PA2727 Protein kinase domain-containing protein in Pseudomonas aeruginosa

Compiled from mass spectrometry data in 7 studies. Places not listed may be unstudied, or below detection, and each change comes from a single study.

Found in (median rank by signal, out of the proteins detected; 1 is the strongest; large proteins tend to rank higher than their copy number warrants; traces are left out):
- cultured cells (Pseudomonas aeruginosa with Pseudomonas phage WCHPA-P1) — no. 1400 of 3400 (1 study)
- cultured cells — no. 2100 of 3800 (5 studies, 1600 to 2300)
- cultured cells (Pseudomonas aeruginosa with Pseudomonas phage phiKZ) — no. 1900 of 3000 (2 studies, 1500 to 2300)

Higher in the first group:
- carbenicillin (4 h) vs untreated 4 h control, in Pseudomonas aeruginosa clinical isolate LESB58 grown in cation-adjusted Mueller-Hinton broth: 2.6× (n=4)